# Golga4 Golgin subfamily A member 4, Rattus norvegicus [Q5U4E6]

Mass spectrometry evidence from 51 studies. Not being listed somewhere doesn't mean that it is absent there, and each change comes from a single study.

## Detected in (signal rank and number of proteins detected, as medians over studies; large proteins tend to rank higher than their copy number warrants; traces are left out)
• neurointermediate lobe of pituitary | #180 of 7400 (2 studies, 160 to 200)
• spermatocytes | #780 of 4300 (1 study)
• heart ventricle | #570 of 2100 (1 study)
• spermatids | #860 of 4200 (1 study)
• bone marrow mesenchymal stromal cells | #1200 of 7300 (1 study)
• lateral septum | #880 of 3800 (1 study)
• Sertoli cells | #1100 of 4400 (1 study)
• left atrium | #1200 of 5600 (1 study)
• right atrium | #1300 of 5700 (1 study)
• left ventricle | #1400 of 5400 (1 study)
• heart | #1200 of 3400 (6 studies, 400 to 3000)
• spinal cord | #1600 of 6600 (3 studies, 1400 to 3400)
• INS-1 832/13 cells | #1200 of 3200 (1 study)
• primitive heart tube | #1700 of 7100 (1 study)
• right ventricle | #1600 of 5300 (1 study)
• heart primordium | #1900 of 7200 (1 study)
• prostate | #1500 of 3900 (1 study)
• heart left ventricle | #1400 of 3300 (2 studies, 1200 to 1500)
• cardiomyocytes | #1600 of 4000 (3 studies, 1200 to 1800)
• testis | #1800 of 4200 (2 studies, 1400 to 2100)
• submandibular gland | #1900 of 4700 (1 study)
• hippocampus | #2500 of 8000 (3 studies, 1500 to 4900)
• liver | #1700 of 3500 (7 studies, 590 to 2700)
• cardiac fibroblasts | #1500 of 2800 (1 study)
• skeletal muscle | #1800 of 3400 (1 study)
• atrial cardiomyocytes | #2100 of 4400 (1 study)
• cultured neuronal cells | #2500 of 6300 (1 study)
• spleen | #1600 of 2600 (1 study)
• INS-1 cells | #2400 of 5000 (1 study)
• oligodendrocyte precursor cells | #2200 of 3400 (1 study)
• brain | #2400 of 3900 (3 studies, 2000 to 5700)
• lung | #2800 of 5100 (3 studies, 1700 to 4000)
• PC12 cells | #2500 of 3900 (1 study)
• INS-1E cells | #4100 of 10000 (1 study)
• kidney | #3300 of 6200 (4 studies, 2000 to 3700)
• cortical neurons | #2900 of 4700 (1 study)
• frontal cortex | #3400 of 5800 (2 studies, 2700 to 4100)
• cerebellar white matter | #3300 of 4900 (1 study)
• glomerulus | #3700 of 6200 (1 study)
• NR8383 cells | #4100 of 6000 (1 study)
• kidney tubules | #4100 of 5900 (1 study)

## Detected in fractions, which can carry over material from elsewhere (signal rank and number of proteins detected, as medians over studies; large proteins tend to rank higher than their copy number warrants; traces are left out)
• INS-1E cells, nucleus | #1700 of 9300 (1 study)

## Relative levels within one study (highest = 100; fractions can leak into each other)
• skeletal muscle 100, testis 76, lung 48, kidney 36
• fractions of INS-1E cells: nucleus 100, cytoplasm 24, whole 21, membranes 4

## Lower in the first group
• neonatal rat ventricular myocytes in culture; Tbx18 transduction vs GFP transduction: 1.3-fold (n=5)
• rat PC12 cells (total cell lysate); ATG5 knockout vs wild type: 4.3-fold (n=3)

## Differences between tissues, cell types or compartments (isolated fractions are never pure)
• Rattus norvegicus INS-1E cells; membrane fraction vs total lysate: 5.9-fold lower (n=3)
• Rattus norvegicus INS-1E cells; nucleus vs total lysate: 4.2-fold higher (n=3)
• Rattus norvegicus; leg muscle vs kidney: 3-fold higher (n=4)
• Rattus norvegicus; testis vs kidney: 2.2-fold higher (n=4)

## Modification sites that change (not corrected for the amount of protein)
• S121 phosphorylation (Q5U4E6): differentiated rat L6 myotubes; berberine vs untreated: 5.1-fold higher (n=4)
• S121 phosphorylation (Q5U4E6): differentiated rat L6 myotubes; DNP vs untreated: 12-fold higher (n=4)
• S121 phosphorylation (Q5U4E6): differentiated rat L6 myotubes; aripiprazole vs untreated: 9.8-fold higher (n=4)
• S121 phosphorylation (Q5U4E6): differentiated rat L6 myotubes; AICAR and A-769662 vs untreated: 3.4-fold higher (n=3)
• S121 phosphorylation (Q5U4E6): differentiated rat L6 myotubes; hyperosmotic stress vs untreated: 1.7-fold higher (n=3)
• S124 phosphorylation (Q5U4E6): differentiated rat L6 myotubes; berberine vs untreated: 5.1-fold higher (n=4)
• S124 phosphorylation (Q5U4E6): differentiated rat L6 myotubes; DNP vs untreated: 12-fold higher (n=4)
• S124 phosphorylation (Q5U4E6): differentiated rat L6 myotubes; aripiprazole vs untreated: 10-fold higher (n=4)
• S124 phosphorylation (Q5U4E6): differentiated rat L6 myotubes; AICAR and A-769662 vs untreated: 3.5-fold higher (n=3)
• S124 phosphorylation (Q5U4E6): differentiated rat L6 myotubes; hyperosmotic stress vs untreated: 1.7-fold higher (n=3)
• S1928 phosphorylation (Q5U4E6): differentiated rat L6 myotubes; thapsigargin vs untreated: quantified only in thapsigargin (n=4)
• S41 phosphorylation (Q5U4E6): differentiated rat L6 myotubes; hyperosmotic stress vs untreated: 1.6-fold higher (n=3)